Vangl1 (Vang-like protein), Rattus norvegicus [D3ZKC8]

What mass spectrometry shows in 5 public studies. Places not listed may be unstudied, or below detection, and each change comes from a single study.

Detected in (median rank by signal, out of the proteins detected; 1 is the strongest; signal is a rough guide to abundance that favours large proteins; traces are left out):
* kidney tubules; rank 3100 of 5900 (1 study)
* R28 cells; rank 2700 of 4200 (1 study)
* glomerulus; rank 3800 of 6200 (1 study)
* INS-1E cells; rank 7000 of 10000 (1 study)

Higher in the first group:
* Tbx18 transduction vs GFP transduction, in neonatal rat ventricular myocytes in culture: 1.6-fold (n=5)

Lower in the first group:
* 3 days of differentiation vs undifferentiated myoblasts, in membrane-enriched fraction of rat L6 myoblast cell line differentiated into myotubes: 2-fold (n=3)
* 7-day myotubes vs undifferentiated myoblasts, in membrane-enriched fraction of rat L6 myoblast cell line differentiated into myotubes: 2.5-fold (n=3)

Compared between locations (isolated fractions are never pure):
* nucleus vs total lysate, in Rattus norvegicus INS-1E cells: 4.2-fold higher (n=3)